== Caenorhabditis elegans C33G8.4 – Inhibitor_I29 domain-containing protein [Q18399] ==

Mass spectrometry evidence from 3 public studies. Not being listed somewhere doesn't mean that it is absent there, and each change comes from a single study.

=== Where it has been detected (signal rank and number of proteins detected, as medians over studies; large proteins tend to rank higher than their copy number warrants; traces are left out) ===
young adult: no. 2300 of 4900 (1 study)

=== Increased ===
UV-B (60 mJ/cm2, 6 h) vs mock treatment — whole L1 larvae of Caenorhabditis elegans (wild type N2) — 1.6-fold (n=5)
UV-B (60 mJ/cm2, 6 h) vs mock treatment — whole L1 larvae of Caenorhabditis elegans lin-52(n771) mutants — 1.6-fold (n=5)
day 5 vs day 1 of adulthood, wild type — whole adult C. elegans worms — 2.4-fold (n=4)